Dexamethasone added to LPS-stimulated mouse bone marrow-derived macrophages

Mouse bone marrow-derived macrophages were stimulated for 24 hours with 10 ng/ml lipopolysaccharide (LPS), either alone or together with 100 nM dexamethasone. Dexamethasone is a synthetic glucocorticoid that activates the glucocorticoid receptor. The receptor turns on anti-inflammatory and metabolic genes and represses many LPS-induced and interferon-driven genes.

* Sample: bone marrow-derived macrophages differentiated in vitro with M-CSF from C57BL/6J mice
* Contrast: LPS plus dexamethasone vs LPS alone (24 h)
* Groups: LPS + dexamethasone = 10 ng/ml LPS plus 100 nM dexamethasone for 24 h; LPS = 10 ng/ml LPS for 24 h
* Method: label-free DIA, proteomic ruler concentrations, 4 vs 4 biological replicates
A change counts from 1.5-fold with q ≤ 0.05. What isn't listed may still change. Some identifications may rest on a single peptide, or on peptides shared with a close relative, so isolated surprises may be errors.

Of 6229 proteins compared, 122 were higher and 202 lower in “LPS + dexamethasone” than in “LPS”.

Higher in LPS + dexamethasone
Hp: 45-fold; Pdcd4: 23-fold; Lcn2: 15-fold; Sult1a1: 12-fold; Fkbp5: 11-fold; Susd2: 8.6-fold; Mt2: 8.2-fold; Jdp2: 7.9-fold; Mt1: 6.5-fold; Myo10: 5.9-fold; Htra1: 5.2-fold; Tns1: 4.8-fold; Glul: 4.6-fold; Pnpla2: 4.1-fold; Fgr: 4-fold; Mertk: 3.7-fold; Saa3: 3.3-fold; Acp5: 3.2-fold; Cebpa: 3.1-fold; Hic2: 3-fold; Serinc3: 2.9-fold; Szt2: 2.8-fold; Hspb1: 2.8-fold; Deptor: 2.8-fold; Pla2g7: 2.8-fold.
Gdap2: 2.7-fold; Ppp1r12b: 2.6-fold; Abhd15: 2.5-fold; Ucp2: 2.5-fold; Fmnl3: 2.5-fold; Ecm1: 2.4-fold; Rin3: 2.4-fold; Phlda3: 2.4-fold; Mocs1: 2.3-fold; Slc29a1: 2.3-fold; Col18a1: 2.3-fold; Cd93: 2.2-fold; Gda: 2.2-fold; Plpp1: 2.2-fold; Ifngr1: 2.2-fold; Pcmtd2: 2.2-fold; Fabp4: 2.2-fold; Dpep2: 2.2-fold; Mafb: 2.1-fold; Kyat1: 2.1-fold; Cd300lf: 2-fold; Fgd3: 2-fold; Ddhd1: 2-fold; Tnfsf13: 2-fold; Apoe: 2-fold.
Vsir: 2-fold; Slc43a2: 2-fold; Hfe: 1.9-fold; Galnt1: 1.9-fold; Abhd17b: 1.9-fold; Pag1: 1.9-fold; Elovl5: 1.9-fold; Rxra: 1.9-fold; Adam10: 1.9-fold; Pstpip2: 1.9-fold; Nrp1: 1.8-fold; C1qa: 1.8-fold; Ctsl: 1.8-fold; Acadvl: 1.8-fold; Klf13: 1.8-fold; Lpl: 1.8-fold; Adam9: 1.8-fold; Endog: 1.8-fold; Ada: 1.7-fold; N4bp2l1: 1.7-fold; Aldh6a1: 1.7-fold; Ndufa4: 1.7-fold; Slc25a30: 1.7-fold; Cst3: 1.7-fold; Usp3: 1.7-fold.
Setd7: 1.7-fold; Zfand5: 1.7-fold; Mrps18c: 1.7-fold; Mgmt: 1.7-fold; Stab1: 1.7-fold; Tspan14: 1.7-fold; C1qc: 1.7-fold; Rcsd1: 1.6-fold; Atad2: 1.6-fold; Grk6: 1.6-fold; Sla: 1.6-fold; Emilin1: 1.6-fold; Emg1: 1.6-fold; C1qb: 1.6-fold; Plscr1: 1.6-fold; Polr1f: 1.6-fold; Tlr7: 1.6-fold; Pex13: 1.6-fold; Slc1a5: 1.6-fold; Riox1: 1.6-fold; C5ar1: 1.6-fold; Slc49a4: 1.6-fold; Lrp1: 1.6-fold; Polr2k: 1.6-fold; Abhd4: 1.6-fold.
Cyp4v2: 1.6-fold; Gtf2i: 1.6-fold; Mtatp6: 1.6-fold; Wnk1: 1.6-fold; Itgam: 1.6-fold; Pip4k2b: 1.6-fold; Bckdha: 1.6-fold; Zfp184: 1.5-fold; Cp: 1.5-fold; Abcc3: 1.5-fold; Spout1: 1.5-fold; Pias1: 1.5-fold; Hvcn1: 1.5-fold; Tfpi: 1.5-fold; Cntrl: 1.5-fold; Rpf1: 1.5-fold; Dram2: 1.5-fold; Rbl2: 1.5-fold; Il4r: 1.5-fold; Retsat: 1.5-fold; Akap8l: 1.5-fold; Gns: 1.5-fold.

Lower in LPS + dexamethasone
Mx1: 26-fold; Naip7: 23-fold; Irak2: 13-fold; Slfn9: 8.1-fold; Rsad2: 7.5-fold; Rapgef5: 7-fold; Ptgs2: 6.4-fold; Ifi44: 6.3-fold; Rgl1: 6-fold; Il1rn: 5.7-fold; Sqstm1: 5.5-fold; Usp35: 5.4-fold.
Cd69: 5.2-fold; Rft1: 4.7-fold; Nos2: 4.5-fold; Upp1: 4.5-fold; Eng: 3.8-fold; Sirpb1c: 3.5-fold; Tgtp2/Tgtp1: 3.5-fold; Slamf7: 3.4-fold; Plekhg2: 3.2-fold; Flrt2: 3.1-fold; Zcchc2: 3.1-fold; Evi2a: 3.1-fold.
Iigp1: 3-fold; Tbc1d9: 2.9-fold; Slc15a3: 2.9-fold; Phf11b: 2.8-fold; Bst2: 2.8-fold; Epsti1: 2.8-fold; Plekhn1: 2.8-fold; Ccl5: 2.8-fold; B430306N03Rik: 2.7-fold; Phf11a: 2.7-fold; Ctnnd2/Pkp4: 2.7-fold; Plaat3: 2.7-fold.
Cd300ld3: 2.7-fold; Neurl3: 2.6-fold; Ifrd1: 2.6-fold; Tspan3: 2.6-fold; Cd72: 2.5-fold; Ifit1bl1: 2.5-fold; Tmco3: 2.5-fold; Nmes1: 2.5-fold; Ifi47: 2.5-fold; Nrp2: 2.5-fold; H2-Q4: 2.5-fold; Coa5: 2.4-fold.
Gch1: 2.4-fold; Sdc3: 2.4-fold; Dtx3l: 2.4-fold; Zfand2a: 2.3-fold; Naa80: 2.3-fold; Isg20: 2.3-fold; Tnfrsf1b: 2.3-fold; Clec2d: 2.3-fold; Il18bp: 2.2-fold; Zup1: 2.2-fold; Gabarapl2: 2.2-fold; Ifit3b: 2.2-fold.
Cd274: 2.2-fold; Trafd1: 2.2-fold; Cmpk2: 2.2-fold; Mmp14: 2.2-fold; Usp18: 2.2-fold; B4galt6: 2.1-fold; Alas1: 2.1-fold; Herc6: 2.1-fold; Acod1: 2.1-fold; Acsl1: 2.1-fold; Ifit2: 2.1-fold; Acvrl1: 2.1-fold.
Tnip1: 2.1-fold; Tspyl1: 2-fold; Ifit3: 2-fold; Oasl1: 2-fold; Clec7a: 2-fold; Calhm6: 2-fold; Ggta1: 2-fold; Nfkbie: 2-fold; Xylt2: 2-fold; Slc16a3: 1.9-fold; Tpst1: 1.9-fold; Blnk: 1.9-fold.
Lgals8: 1.9-fold; Ccrl2: 1.9-fold; Gbp2: 1.9-fold; Ube2l6: 1.9-fold; Tmcc3: 1.9-fold; Dgkh: 1.9-fold; Mthfd2: 1.9-fold; Cfp: 1.9-fold; Ell2: 1.9-fold; Daxx: 1.9-fold; Lpin2: 1.9-fold; Snx20: 1.9-fold.
Sema4d: 1.9-fold; Ass1: 1.9-fold; Optn: 1.9-fold; Ppfibp2: 1.9-fold; Rilpl2: 1.9-fold; Junb: 1.9-fold; Fbxo42: 1.9-fold; Bsg: 1.8-fold; Nek6: 1.8-fold; Phf11: 1.8-fold; Cenph: 1.8-fold; Cd40: 1.8-fold.
Cdkn1a: 1.8-fold; Parp14: 1.8-fold; Gbp5: 1.8-fold; Smox: 1.8-fold; St3gal1: 1.8-fold; Fam20c: 1.8-fold; Casp4: 1.8-fold; Il18: 1.8-fold; Arhgap6: 1.8-fold; Ankrd52: 1.8-fold; Spsb2: 1.8-fold; Traf1: 1.8-fold.
A630001G21Rik: 1.8-fold; Irgm2: 1.8-fold; Slc2a1: 1.8-fold; Themis2: 1.7-fold; Dck: 1.7-fold; Hmgcs1: 1.7-fold; Ifit1: 1.7-fold; Map1lc3b: 1.7-fold; Bfar: 1.7-fold; Gbp6: 1.7-fold; Lrrc8c: 1.7-fold; Isg15: 1.7-fold.
Kct2: 1.7-fold; Fbxl15: 1.7-fold; Sec14l1: 1.7-fold; Ca13: 1.7-fold; Slfn8: 1.7-fold; Etnk1: 1.7-fold; Nectin4: 1.7-fold; Igtp: 1.7-fold; Fth1: 1.7-fold; Slc4a7: 1.7-fold; H2-Ab1: 1.7-fold; Kctd12: 1.7-fold.
Prr14l: 1.7-fold; Carmil1: 1.7-fold; Sirpb1a: 1.7-fold; 9930111J21Rik1: 1.6-fold; Ankrd50: 1.6-fold; Gbp3: 1.6-fold; Gm4951: 1.6-fold; Fndc3a: 1.6-fold; Srxn1: 1.6-fold; Lpcat2: 1.6-fold; Lgals9: 1.6-fold; Maged2: 1.6-fold.
Q8WUR0 (Protein C19orf12 homolog): 1.6-fold; Trim30d: 1.6-fold; Crybg1: 1.6-fold; Stim2: 1.6-fold; Xaf1: 1.6-fold; Il2rg: 1.6-fold; Orai2: 1.6-fold; B3GNT2: 1.6-fold; Kif21b: 1.6-fold; Slc30a1: 1.6-fold; Crlf2: 1.6-fold; 9930111J21Rik2: 1.6-fold.
Cxcl16: 1.6-fold; Parp9: 1.6-fold; Slc23a2: 1.6-fold; 4931408C20Rik: 1.6-fold; Zwint: 1.6-fold; Sik3: 1.6-fold; Piezo1: 1.6-fold; Itprip: 1.6-fold; Pdlim4: 1.6-fold; Trim30a: 1.5-fold; H2-Q8: 1.5-fold; Zc3h7a: 1.5-fold.
Ifi35: 1.5-fold; Slc6a6: 1.5-fold; Cpeb4: 1.5-fold; Rnf128: 1.5-fold; Rab20: 1.5-fold; Aif1: 1.5-fold; Tmf1: 1.5-fold; Ifih1: 1.5-fold; H2-T24: 1.5-fold; Dhps: 1.5-fold; Specc1l: 1.5-fold; Rbm43: 1.5-fold.
Ncoa7: 1.5-fold; Spire1: 1.5-fold; Ccdc50: 1.5-fold; Mkln1: 1.5-fold; Dusp28: 1.5-fold; Clic4: 1.5-fold; Stat1: 1.5-fold; Tnfaip2: 1.5-fold.

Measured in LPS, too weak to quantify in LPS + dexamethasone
Il1b: 4/4 replicates; Cd86: 4/4 replicates.

Well-known glucocorticoid-induced genes rise, including FKBP5, metallothioneins 1 and 2, glutamine synthetase, MERTK and C/EBP-alpha. Haptoglobin and lipocalin-2 are also strongly higher with the combination. The decreases are rich in interferon-stimulated antiviral proteins (Mx1, RSAD2, IFI44, BST2, IIGP1), together with inflammatory mediators such as cyclooxygenase-2 and inducible nitric oxide synthase.